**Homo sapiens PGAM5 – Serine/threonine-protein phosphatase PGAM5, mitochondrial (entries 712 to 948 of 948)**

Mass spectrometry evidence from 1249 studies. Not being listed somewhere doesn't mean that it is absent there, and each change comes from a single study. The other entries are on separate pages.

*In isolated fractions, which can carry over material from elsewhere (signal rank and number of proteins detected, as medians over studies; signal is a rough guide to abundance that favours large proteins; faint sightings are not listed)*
- HEK293 cells, polysome fractions 11-20; rank 160 of 2300 (1 study)
- HEK293T cells, mitoribosomes; rank 85 of 580 (1 study)
- myeloma cell lines, cell surface; rank 100 of 850 (1 study)
- U2OS cells, mitochondria; rank 160 of 2100 (1 study)
- induced pluripotent stem cells, mitochondria-enriched membranes; rank 220 of 3300 (1 study)
- NCI-H358 tumoroids, extracellular matrix extract; rank 200 of 2500 (1 study)
- MCF7 cells, membrane and organelle fraction; rank 180 of 1800 (1 study)
- L363 cells, cell surface; rank 240 of 3000 (1 study)
- melanoma cells, 80S monosomes; rank 68 of 250 (1 study)
- SH-SY5Y cells, plasma membrane; rank 300 of 4600 (1 study)
- KOPN-8 cells, cell surface; rank 210 of 2100 (1 study)
- HEK293 cells, Sarkosyl-soluble fraction; rank 280 of 3300 (1 study)
- IMR-5 cells, plasma membrane; rank 320 of 4500 (1 study)
- SK-N-BE(2)-C cells, plasma membrane; rank 340 of 4900 (1 study)
- RS4;11 cells, cell surface; rank 260 of 2600 (1 study)
- U2OS cells, mitochondria-enriched membranes; rank 320 of 3900 (1 study)
- B-ALL cell lines, cell surface; rank 150 of 750 (1 study)
- glioblastoma cells, mitochondria-associated membranes; rank 510 of 7500 (1 study)
- BEL-1 cells, cell surface; rank 290 of 2300 (1 study)
- MOLM-13 cells, mitochondria; rank 280 of 2100 (1 study)
- U2OS cells, chromatin; rank 370 of 3600 (2 studies, 260 to 480)
- H1299 cells, nuclear inclusions; rank 370 of 3300 (1 study)
- HEK293F cells, microsomes; rank 380 of 3500 (1 study)
- REH cells, cell surface; rank 310 of 2300 (1 study)
- MDA-MB-231 cells, membranes; rank 430 of 4300 (1 study)
- MDA-MB-231 cells, nucleus; rank 480 of 4600 (1 study)
- K562 cells, mitochondria soluble fraction; rank 340 of 2200 (1 study)
- Kelly cells, plasma membrane; rank 420 of 3400 (1 study)
- NLF cells, plasma membrane; rank 500 of 4300 (1 study)
- HEK293 cells, exported nanoparticle-condensate complexes; rank 380 of 2500 (1 study)
- HEK293 cells, chromatin; rank 510 of 4500 (1 study)
- EBV B lymphoblastoid cells, cell surface; rank 420 of 2700 (1 study)
- LAPC-4 cells, extracellular vesicles; rank 600 of 5600 (1 study)
- umbilical vein endothelial cells, mitochondria; rank 430 of 2900 (1 study)
- HCT116 cells, nucleus; rank 480 of 3500 (3 studies, 400 to 620)
- SEM cells, cell surface; rank 400 of 2400 (1 study)
- REH cells, nucleus; rank 310 of 1400 (1 study)
- 16HBE14o- cells, microvesicles; rank 520 of 3800 (1 study)
- HEK293F cells, nucleus; rank 610 of 5100 (1 study)
- SUP-B15 cells, cell surface; rank 420 of 2300 (1 study)
- KE-37 cells, centrosomes; rank 480 of 3000 (1 study)
- NCI-H358 cells in decellularized lung scaffold, extracellular matrix extract (Homo sapiens with Rattus norvegicus); rank 480 of 3000 (1 study)
- BV-173 cells, cell surface; rank 450 of 2500 (1 study)
- AMO-1 cells, cell surface; rank 480 of 2600 (3 studies, 370 to 880)
- foreskin fibroblasts, nucleus; rank 640 of 4500 (1 study)
- PC-3 cells, extracellular vesicles; rank 580 of 3600 (1 study)
- engineered vascular tissue, ECM-enriched extract (guanidine); rank 860 of 7800 (1 study)
- neuroblastoma xenograft, plasma membrane; rank 660 of 4300 (1 study)
- MDS-L cells, nucleus; rank 500 of 2400 (1 study)
- MIA PaCa-2 cells, membranes; rank 500 of 2300 (1 study)
- IMR-90 cells, insoluble fraction; rank 900 of 7300 (1 study)
- RPMI 8226 cells, cell surface; rank 570 of 2900 (2 studies, 430 to 700)
- HCT116 cells, membranes; rank 660 of 3800 (1 study)
- HEK293 cells, nucleoplasm; rank 640 of 3400 (1 study)
- K562 cells, lysosomes; rank 690 of 3700 (1 study)
- U2OS cells, nucleus; rank 460 of 1600 (1 study)
- BLaER1 cells, chromatin; rank 800 of 4800 (1 study)
- U2OS cells, microtubule-enriched residue; rank 650 of 2800 (1 study)
- SH-SY5Y cells, extracellular neuromelanin-like granules; rank 530 of 1900 (1 study)
- K562 cells, lysosomal insoluble fraction; rank 730 of 3600 (1 study)
- LNCaP cells, extracellular vesicles; rank 760 of 3800 (1 study)
- TOM-1 cells, cell surface; rank 610 of 2300 (1 study)
- ARH-77 cells, cell surface; rank 640 of 2500 (1 study)
- Jurkat cells, nucleus; rank 560 of 1900 (1 study)
- umbilical vein endothelial cells, mitochondria (Homo sapiens with Acinetobacter baumannii); rank 650 of 2600 (1 study)
- cerebral cortex, synaptoneurosomes; rank 950 of 5400 (1 study)
- PC-3 cells, membranes; rank 900 of 4600 (1 study)
- HEK293 cells, soluble fraction; rank 860 of 4200 (1 study)
- NGP cells, plasma membrane; rank 990 of 5500 (1 study)
- SHEP21N cells, membranes; rank 760 of 3200 (1 study)
- liver, low-speed pellet; rank 820 of 3600 (1 study)
- NCCIT cells, membranes; rank 800 of 3400 (1 study)
- iPSC-derived cardiac fibroblast matrix, decellularized extracellular matrix; rank 1000 of 5700 (1 study)
- HAP1 cells, nucleus; rank 690 of 2400 (1 study)
- HBEC34-KT cells, culture medium; rank 1000 of 5000 (1 study)
- HEK293T cells, lysosomes; rank 750 of 2700 (1 study)
- kidney organoids, cellular fraction; rank 950 of 4100 (1 study)
- SU-DHL-5 cells, chromatin; rank 870 of 3400 (1 study)
- RPE1 cells, chromatin; rank 1000 of 4600 (1 study)
- NBL-S cells, plasma membrane; rank 1000 of 4800 (1 study)
- K562 cells, NP-40-soluble fraction; rank 1100 of 5400 (1 study)
- rhabdomyosarcoma cells, membranes; rank 1000 of 4500 (1 study)
- kidney organoids, extracellular matrix; rank 960 of 3500 (1 study)
- HEK293T cells, microsomes; rank 1200 of 5600 (1 study)
- liver, microsomes; rank 1100 of 3800 (1 study)
- cerebral cortex, microvessels; rank 1300 of 6100 (1 study)
- retina, lysis buffer extract; rank 1200 of 4400 (1 study)
- angular gyrus, sarkosyl-insoluble fraction; rank 1600 of 7500 (1 study)
- hippocampus, lysis buffer extract; rank 1300 of 4300 (1 study)
- 16HBE14o- cells, microvesicles (Homo sapiens with Mycobacteroides abscessus); rank 1300 of 4500 (1 study)
- Huh7 cells, cytoplasm; rank 1600 of 5700 (1 study)
- metastatic melanoma tissue, extracellular vesicles; rank 1800 of 6000 (1 study)
- engineered vascular tissue, soluble extract; rank 2100 of 8100 (1 study)
- A549 cells, early endosomes (Homo sapiens with Influenza A virus); rank 2100 of 7400 (1 study)

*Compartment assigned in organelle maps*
- mitochondrion; U2OS cells, NCI-H1568 cells, NCI-H1975 cells, NCI-H2009 cells, NCI-H727 cells, MRC-5 cells, fibroblasts, HFFF2 cells, liver, HEK293 cells, SGBS adipocytes, THP-1 cells, iPSC-CMs, A549 cells

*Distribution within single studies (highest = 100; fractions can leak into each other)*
- autonomic ganglia cancer cell lines 100, endometrium cancer cell lines 68, biliary tract cancer cell lines 63, bone cancer cell lines 61, down to thyroid cancer cells 32
- HCC2157 cells 100, MDA-MB-453 cells 88, SUM185PE cells 80, HCC1599 cells 74, down to MDA-MB-231 cells 55
- hepatocytes 100, Kupffer cells 30, liver sinusoidal endothelial cells 29, hepatic stellate cells 23
- induced pluripotent stem cells 100, embryoid bodies 64, foreskin fibroblasts 52
- ACHN cells 100, ECRF24 cells 64, Caki-1 cells 61, Caki-2 cells 45, down to A-498 cells 31
- KOPN-8 cells cell surface 100, RS4;11 cells cell surface 94, REH cells cell surface 88, BEL-1 cells cell surface 70, down to TOM-1 cells cell surface 33
- UT-7 cells 100, HL-60 cells 93, NB4 cells 83, HEL92.1.7 cells 78, down to SKM-1 cells 30
- A375 cells 100, RPMI-7951 cells 65, SH-4 cells 60, SK-MEL-3 cells 56, down to SK-MEL-1 cells 38
- SU.86.86 cells 100, KYSE-270 cells 99, TT cells 51, COR-L24 cells 24
- SK-N-AS cells 100, Jurkat cells 63, HEK293T cells 57, CAL-33 cells 46
- HCT116 cells 100, HEK293T cells 92, U2OS cells 65, RPE1 cells 47
- PLC/PRF/5 cells 100, Hep3B cells 82, HLF cells 78, HuH-6 cells 76, down to HuH-1 cells 34
- MCF7 cells 100, Jurkat cells 88, K562 cells 83, SK-MEL-2 cells 71, down to LPS141 cells 30
- MIA PaCa-2 cells 100, SW1990 cells 59, PANC-1 cells 41, AsPC-1 cells 22, down to Panc 10.05 cells 17
- PLC/PRF/5 cells 100, Hep3B cells 82, HLF cells 77, Huh-6 cells 76, down to HuH-1 cells 34
- IGROV1 cells 100, CaOV3 cells 97, A2780 cells 91, JHOC-5 cells 90, down to NIH:OVCAR-3 cells 42
- MCF10A cells 100, BT-549 cells 44, MDA-MB-231 cells 31
- fractions of MDA-MB-231 cells: motile vesicles 100, blebbisomes 83, large extracellular vesicles 27, small extracellular vesicles 3

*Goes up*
- 22Rv1 prostate cancer cells vs benign RWPE-1 cells, both in MEM — human 22Rv1 prostate cancer cells vs human RWPE-1 benign prostate epithelial cells — 1.9x (n=3)
- adrenocortical tumour vs normal adrenal tissue — adrenal gland tissue from children — 1.6x (n=32)
- EBV infection (2 days) vs uninfected — primary B cells isolated from human peripheral blood and cultured — 1.4x (n=3)
- EBV infection (4 days) vs uninfected — primary B cells isolated from human peripheral blood and cultured — 2x (n=3)
- EBV infection (7 days) vs uninfected — primary B cells isolated from human peripheral blood and cultured — 2x (n=3)
- EBV infection (14 days) vs uninfected — primary B cells isolated from human peripheral blood and cultured — 1.9x (n=3)
- EBV infection (28 days) vs uninfected — primary B cells isolated from human peripheral blood and cultured — 1.9x (n=3)
- adipogenic differentiation (14 days) vs undifferentiated — human bone marrow-derived mesenchymal stromal cells expanded in culture — 2.8x (n=5)
- triple-negative breast tumor vs matched adjacent non-tumor tissue — surgically resected breast tissue from patients with triple-negative breast cancer — 1.9x (n=9)
- 96 h after BCR stimulation vs before stimulation — primary chronic lymphocytic leukemia B cells from peripheral blood of patients, cultured ex vivo — 1.7x (n=6)
- primary colorectal cancer tumour vs normal colon tissue — formalin-fixed paraffin-embedded tissue from colorectal cancer patients — 1.5x (n=16)
- rosiglitazone vs solvent control — adipocytes differentiated in culture from stromal vascular fraction cells of human subcutaneous adipose tissue — 2.3x (n=7)
- toxic epidermal necrolysis vs healthy skin — pan-cytokeratin-positive keratinocytes laser-microdissected from FFPE skin biopsies of people — 1.5x (n=5)
- neoplastic parenchyma vs histologically healthy acinar parenchyma — microdissected parenchymal regions of pancreas from pancreatic ductal adenocarcinoma patients — 2.5x (n=9)
- hypoxia (1% O2, 1 week) vs normoxia (21% O2) — human HEK293 wild-type cells — 1.5x (n=3)
- HCMV infection (72 h) vs mock, in ZAP knockout cells — human HFF-1 foreskin fibroblasts — 1.5x (n=4)
- narciclasine (24 h) vs DMSO — human HMC3 microglial cells — 1.6x (n=3)
- Torin2 (24 h) vs DMSO — human HMC3 microglial cells — 1.7x (n=3)
- ATG12 knockout vs wild type — day-12 induced neurons derived from human H9 embryonic stem cells — 1.3x (n=3)
- iPSC 201B7 vs parental dermal fibroblasts — human induced pluripotent stem cells 201B7 vs human dermal fibroblasts HDF1388 in culture — 2.8x (n=3)
- lesional vs non-lesional skin of psoriasis patients — laser-microdissected inner epidermis (excluding stratum corneum) of human skin biopsies — 1.6x (n=8)
- lesional psoriasis skin vs healthy control skin — laser-microdissected inner epidermis (excluding stratum corneum) of human skin biopsies — 2x (n=8)
- day 60 vs day 5 of maturation, cTnC D65A mutant — human iPSC-derived cardiomyocytes — 9.5x (n=3)
- day 7 of differentiation vs day 0 iPSCs — human Ff-I01 iPSCs differentiated into hepatocyte-like cells in 2D culture — 1.7x (n=3)
- day 13 of differentiation vs day 0 iPSCs — human Ff-I01 iPSCs differentiated into hepatocyte-like cells in 2D culture — 1.4x (n=3)
- day 17 of differentiation vs day 0 iPSCs — human Ff-I01 iPSCs differentiated into hepatocyte-like cells in 2D culture — 2.5x (n=2)
- day 21 of differentiation vs day 0 iPSCs — human Ff-I01 iPSCs differentiated into hepatocyte-like cells in 2D culture — 1.8x (n=3)
- chronic BRAF-inhibitor resistant vs parental, both DMSO-treated — human K029A melanoma cells — 1.3x (n=3)
- hypoxia (1% O2, 48 h) vs normoxia at day 20 — iPSC-derived kidney organoids at day 20 of differentiation — 1.7x (n=4)
- LNCaP prostate cancer cells vs benign RWPE-1 cells, both in MEM — human LNCaP prostate cancer cells vs human RWPE-1 benign prostate epithelial cells — 1.6x (n=3)
- E14 (1 µM, 18 h) vs DMSO — human MM.1S multiple myeloma cells — 1.7x (n=4)
- wild-type COX4I1 cDNA vs empty vector — mitochondria isolated from COX4I1-knockout human MOLM-13 leukemia cells — 1.5x (n=3)
- acinar cell carcinoma vs normal — formalin-fixed paraffin-embedded pancreas tissue from people — 1.9x (n=9)
- pancreatoblastoma vs normal — formalin-fixed paraffin-embedded pancreas tissue from people — 2.2x (n=9)
- late-stage vs early-stage model — bioprinted 3D vascularized placenta barrier tissue models made from primary human trophoblasts and stroma cells — 1.7x (n=3)
- miR-143 mimic vs scrambled control miRNA — primary human retinal endothelial cells — 1.6x (n=4)
- 48 h after enzymatic dissociation vs undissociated monolayer — human induced pluripotent stem cell-derived retinal pigment epithelium monolayers — 1.4x (n=3)
- enlarged cells vs contact-inhibited cells, both in palbociclib for 6 days — human RPE1 cells arrested in G1 with palbociclib — 1.4x (n=3)
- FB23-2 (8 µM, 24 h) vs DMSO — patient-derived SU-DIPGXIII diffuse midline glioma cells — 1.5x (n=3)
- MZ1-resistant vs parental — human SUM159 breast cancer cells — 1.5x (n=4)
- chronic vs acute stimulation at day 8 — in vitro stimulated primary human T cells — 1.8x (n=3)
- MVA infection (12 h) vs mock-infected (12 h) — PMA-differentiated human THP-1 macrophages — 1.5x (n=2)
- MVA infection with cytosine arabinoside (12 h) vs mock-infected (12 h) — PMA-differentiated human THP-1 macrophages — 1.6x (n=2)
- TBXT-inhibiting DARPin D4 vs control DARPin E3_5, both with non-targeting sgRNA — human UM-Chor1 chordoma cells expressing Cas9 — 1.6x (n=3)

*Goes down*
- 24 h after induction vs uninduced, both DMSO vehicle — chromatin fraction of human BLaER1 cells — 1.8x (n=3)
- c9+FTLD-TDP vs healthy control — brain tissue from human donors — 2x (n=10)
- BT-549 triple-negative breast cancer cells vs non-tumorigenic MCF-10A cells — human BT-549 breast cancer cells vs human MCF-10A breast epithelial cells — 2.2x (n=9)
- RS-35d (20 µM, 24 h) vs DMSO vehicle — human BxPC-3 pancreatic ductal adenocarcinoma cells — 2.8x (n=3)
- TWS119 (7 µmol/L) vs DMSO — chronically stimulated human primary CD8+ T cells expanded in culture — 2.4x (n=3)
- development group (neonates and infants) vs children and adults — brain microvessels isolated from post-mortem human cortex — 1.7x (n=10)
- day 25 vs day 0 of differentiation — human cerebral organoids derived from stem cells — 1.3x (n=4)
- day 43 vs day 0 of differentiation — human cerebral organoids derived from stem cells — 1.4x (n=4)
- day 70 vs day 0 of differentiation — human cerebral organoids derived from stem cells — 1.7x (n=4)
- day 120 vs day 0 of differentiation — human cerebral organoids derived from stem cells — 1.8x (n=4)
- cortical organoids (IDMA medium) vs undifferentiated iPSCs — 10-week cortical organoids differentiated from human induced pluripotent stem cells vs human induced pluripotent stem cells (UCLiOO017-A-1 line) — 1.5x (n=3)
- cortical organoids (BrainPhys medium) vs undifferentiated iPSCs — 10-week cortical organoids differentiated from human induced pluripotent stem cells vs human induced pluripotent stem cells (UCLiOO017-A-1 line) — 1.8x (n=3)
- embryoid bodies vs iPSCs — embryoid bodies differentiated from human hi12 iPSCs vs human hi12 induced pluripotent stem cells — 1.5x (n=3)
- embryoid body differentiation vs undifferentiated stem cells — embryoid bodies differentiated from human HS980 embryonic stem cells vs human HS980 embryonic stem cells — 1.3x (n=3)
- CSC-enriched spheroids in serum-free 3D culture vs adherent parental cells in serum-containing medium — human HCT116 colorectal cancer cells — 1.9x (n=3)
- MRPS27 knockout vs wild type — human HEK293 cells — 1.8x (n=4)
- GTPBP8 knockout vs wild type — mitochondria isolated from human HEK293 cells — 1.8x (n=3)
- 25 µM mitragynine (24 h) vs DMSO vehicle — human HT-29 colorectal adenocarcinoma cells — 1.6x (n=5)
- ionizing radiation-induced senescence vs proliferating cells — human hTERT RPE-1 retinal pigment epithelial cells — 1.5x (n=4)
- day 4 vs day 0 of neuronal differentiation — H9 human embryonic stem cells differentiating into induced neurons by NGN2 induction — 1.4x (n=2)
- day 6 vs day 0 of neuronal differentiation — H9 human embryonic stem cells differentiating into induced neurons by NGN2 induction — 1.6x (n=2)
- day 8 vs day 0 of neuronal differentiation — H9 human embryonic stem cells differentiating into induced neurons by NGN2 induction — 2x (n=2)
- day 10 vs day 0 of neuronal differentiation — H9 human embryonic stem cells differentiating into induced neurons by NGN2 induction — 2.1x (n=2)
- day 12 vs day 0 of neuronal differentiation — H9 human embryonic stem cells differentiating into induced neurons by NGN2 induction — 2.4x (n=2)
- 9 days of differentiation vs undifferentiated iPSCs — human iPSC-derived NGN2-induced glial-free excitatory neurons (igNeurons) differentiated from iPSCs — 1.7x (n=3)
- Crohn's disease vs healthy control — intestinal biopsies (ileum or colon) from newly diagnosed, treatment-naive patients and healthy controls — 1.7x (n=67)
- iPSC-derived endothelial cells (day 21) vs undifferentiated iPSCs — human iPSC-derived endothelial cells vs human induced pluripotent stem cells — 2.4x (n=3)
- MYLIP knockdown vs non-targeting control — lysosomes isolated by Lyso-IP from human K562 CRISPRi cells (total lysosomal extract) — 1.4x (n=3)
- hepatocellular carcinoma tumor vs adjacent non-tumor tissue — liver tissue from patients with hepatocellular carcinoma — 1.7x (n=124)
- lymphocyte-rich hepatocellular carcinoma vs adjacent normal tissue — formalin-fixed paraffin-embedded liver tissue from patients with hepatocellular carcinoma — 1.5x (n=13)
- day 15 of differentiation vs day 0, wild type — human LUHMES cells differentiated towards neurons in culture — 2x (n=3)
- CL1-5 cell line vs CL1-0 cell line — membrane proteins from human lung adenocarcinoma cell lines — 2.9x (n=3)
- TGF-β1 (10 days) vs untreated — human MCF10A cells — 1.4x (n=2)
- cisplatin-resistant vs cisplatin-sensitive — human MDA-MB-231 triple-negative breast cancer cells — 1.5x (n=3)
- cisplatin-resistant vs cisplatin-sensitive — human MDA-MB-231 triple-negative breast cancer cells — 1.6x (n=3)
- TR-57 (150 nM, 48 h) vs DMSO vehicle — human MDA-MB-231 triple-negative breast cancer cells — 1.5x (n=11)
- MDA-MB-231 triple-negative breast cancer cells vs non-tumorigenic MCF-10A cells — human MDA-MB-231 breast cancer cells vs human MCF-10A breast epithelial cells — 3.2x (n=9)
- COX4I1 sgRNA vs control sgRNA — mitochondria isolated from human MOLM-13 Cas9-expressing leukemia cells — 1.5x (n=3)
- day 21 neural stem cells vs day 0 iPSCs — 3D neural stem cell spheroids derived from human SBAD2 iPSCs by neural induction vs human SBAD2 induced pluripotent stem cells — 1.5x (n=5)
- 5 uM brequinar (7 days) vs DMSO — human PaTu-8902 pancreatic cancer cells — 1.4x (n=3)
- STAU1 knockdown vs control — human RD embryonal rhabdomyosarcoma cells — 1.7x (n=3)
- day 8 vs day 0 of neuronal induction, 2D culture — human ReNcell neural stem cells differentiated into neurons — 1.6x (n=2)
- day 18 vs day 0 of neuronal induction, 2D culture — human ReNcell neural stem cells differentiated into neurons — 1.4x (n=2)

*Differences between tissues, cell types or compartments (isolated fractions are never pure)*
- embryonal carcinoma cells vs foreskin fibroblasts — Homo sapiens — 2.3x higher (n=3)
- density fraction 7 (mitochondria-enriched EVs) vs fraction 4 (endo-lysosomal-enriched EVs) — extracellular vesicles isolated by density gradient from postmortem brain tissue of individuals with Alzheimer's disease — 3x higher (n=8)
- density fraction 8 vs fraction 1 — extracellular vesicles isolated by density gradient from postmortem brain tissue of individuals with Alzheimer's disease — 2.4x higher (n=5)
- immune-enriched vs tumor-enriched cellular neighborhood — archival FFPE triple-negative breast cancer tissue, laser-microdissected cellular neighborhoods — 1.5x lower (n=4)
- membrane/organelle fraction vs cytosol, resting cells — Homo sapiens CD4+ T cells — 2.6x higher (n=3)
- isolated cerebral vessels vs bulk cortical tissue — cortical brain tissue of healthy adult humans — 3x higher (n=4)
- nucleus vs cytoplasm in mock-infected cells — Homo sapiens cultured cells — 7.5x higher (n=4)
- cultured fibroblasts vs cultured keratinocytes — Homo sapiens — 2.7x lower (n=5)
- fibroblastic foci vs IPF alveoli — laser-capture microdissected formalin-fixed lung tissue from humans — 1.8x higher (n=12)
- fibroblasts vs iPSCs — Homo sapiens — 1.8x lower (n=3)
- foreskin fibroblasts vs H9 embryonic stem cells — Homo sapiens — 1.6x lower (n=3)
- foreskin fibroblasts vs HS980 embryonic stem cells — Homo sapiens — 1.5x lower (n=3)
- nuclear vs cytoplasmic fraction, mock-infected — Homo sapiens foreskin fibroblasts — 5.1x higher (n=3)
- nuclear fraction vs cytoplasmic fraction — Homo sapiens HEK293F cells — 6.7x higher (n=4)
- hepatic stellate cells vs hepatocytes — Homo sapiens — 3.9x lower (n=3)
- HepG2 cells vs PH5CH hepatocytes — Homo sapiens — 1.6x higher (n=3)
- HT-29 cells vs iPSCs — Homo sapiens — 1.3x higher (n=3)
- Huh-7 Lunet hepatoma cells vs HEK293 cells — Homo sapiens — 1.6x lower (n=4)
- neurites vs somata, wild-type ZNF804A — Homo sapiens iPSC-derived cortical neurons — 1.8x lower (n=5)
- 30,000 g pellet vs 10,000 g pellet — extracellular vesicles from conditioned medium of human Jurkat cells — 2.9x lower (n=3)
- 100,000 g pellet vs 10,000 g pellet — extracellular vesicles from conditioned medium of human Jurkat cells — 2.5x lower (n=3)
- KURAMOCHI vs CAOV3 cells — Homo sapiens — 1.6x lower (n=6)
- liver sinusoidal endothelial cells vs hepatocytes — Homo sapiens — 3.3x lower (n=3)
- low-density vs normal-density neutrophils, both from G-CSF-treated donors — Homo sapiens — 2.7x higher (n=6)
- MoVes vs small EVs — extracellular vesicles from human MDA-MB-231 breast cancer cells — 33x higher (n=3)
- hSYN1::dTomato+ neurons vs SOX2::EGFP+ progenitors at day 90 — Homo sapiens — 1.5x higher (n=3)
- stroma vs tumor epithelium — Homo sapiens — 4.8x higher (n=15)
- PC3 vs 22RV1 cells, both vehicle controls in full medium — Homo sapiens — 1.6x lower (n=2)
- RKO cells vs iPSCs — Homo sapiens — 1.6x higher (n=3)
- SCC-25 cells vs HSC-6 cells — Homo sapiens — 2.1x lower (n=3)
- small extracellular vesicles vs cell lysate — human SW480 colorectal cancer cells — quantified only in SW480 lysate (n=3)
- small membrane-bound remnants vs cell lysate — human SW480 colorectal cancer cells — 3.2x lower (n=3)
- small membrane-bound remnants vs cell lysate — human SW620 colorectal cancer cells — 3.3x lower (n=3)

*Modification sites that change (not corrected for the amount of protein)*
- K88 ubiquitylation (diGly remnant) (Q96HS1): GCN2 knockout vs AAVS1 control, both treated with azacytidine (4 h) — human HAP1 cells — 2.5x lower (n=3)
- S80 phosphorylation (Q96HS1): DYRK1A(WT)-SFB overexpression vs parental — human RPE-1 retinal pigment epithelial cells — 1.8x higher (n=4)
- S80 phosphorylation (Q96HS1): kinase-dead DYRK1A(K188R)-SFB vs wild-type DYRK1A-SFB overexpression — human RPE-1 retinal pigment epithelial cells — 1.8x lower (n=4)
- S87 phosphorylation (Q96HS1): 10% serum (10 min) vs untreated — human MIA PaCa-2 cells — 29x higher (n=4)